Gallus gallus Insulin like growth factor binding protein 7 (IGFBP7) [A0A8V0XJQ3]

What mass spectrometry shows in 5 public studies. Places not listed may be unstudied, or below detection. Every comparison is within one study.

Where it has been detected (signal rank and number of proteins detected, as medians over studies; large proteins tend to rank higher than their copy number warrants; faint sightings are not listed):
brain: no. 2000 of 6300 (1 study)
bursa of Fabricius (Gallus gallus with Reticuloendotheliosis virus): no. 2300 of 5600 (1 study)
liver: no. 2400 of 5300 (1 study)

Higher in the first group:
chondrogenic micromass cultures from chicken embryonic limb bud chondroprogenitor cells | day 6 vs day 1 of chondrogenic culture | 2.1-fold (n=3)

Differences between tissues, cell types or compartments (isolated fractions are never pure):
Gallus gallus embryo cells | migrasomes (collagen) vs cell body | 2.8-fold higher (n=3)